== Daphnia magna APZ42_019808 (Phosphatidylinositol transfer protein alpha) ==

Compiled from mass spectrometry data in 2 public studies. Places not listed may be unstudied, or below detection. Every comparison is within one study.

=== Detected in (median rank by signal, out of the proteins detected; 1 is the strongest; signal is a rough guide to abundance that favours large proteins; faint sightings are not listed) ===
- gut — no. 830 of 5000 (1 study)
- whole body — no. 860 of 4400 (1 study)
- whole organism — no. 1400 of 2300 (1 study)